## Mycobacterium tuberculosis Rv0426c (Possible transmembrane protein) [P96272]

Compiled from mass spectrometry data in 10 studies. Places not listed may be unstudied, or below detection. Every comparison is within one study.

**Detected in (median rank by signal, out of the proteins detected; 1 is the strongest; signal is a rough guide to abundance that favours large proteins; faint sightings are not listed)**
- cultured cells: #450 of 2000 (9 studies, middle half 340 to 580)

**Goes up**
- culture filtrate of Mycobacterium tuberculosis clinical isolate S169 cultures; acid stress pH 4.5 vs pH 6.5: 4.2-fold (n=3)

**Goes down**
- Mycobacterium tuberculosis H37Ra cells grown in 7H9 medium with OADC; corramycin (0.125x MIC, 5 d) vs DMSO: 1.7-fold (n=4)